Saccharomyces cerevisiae TMS1 Membrane protein TMS1 [Q12116]

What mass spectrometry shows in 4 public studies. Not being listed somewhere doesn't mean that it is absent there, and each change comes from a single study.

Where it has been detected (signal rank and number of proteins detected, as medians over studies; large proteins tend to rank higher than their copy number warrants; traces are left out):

* cultured cells; no. 2400 of 3600 (2 studies, 2200 to 2600)

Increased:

* vacuoles isolated from Saccharomyces cerevisiae cells; vps1 deletion vs wild type: 2.9× (n=3)

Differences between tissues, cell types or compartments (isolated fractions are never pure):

* Saccharomyces cerevisiae cells expressing Elo3 bait grown in SCD complete medium; Elo3-isolated ER membranes vs whole cell lysate: 17× higher (n=3)
* Saccharomyces cerevisiae cells expressing Rtn1 bait grown in SCD complete medium; Rtn1-isolated ER membranes vs whole cell lysate: 12× higher (n=3)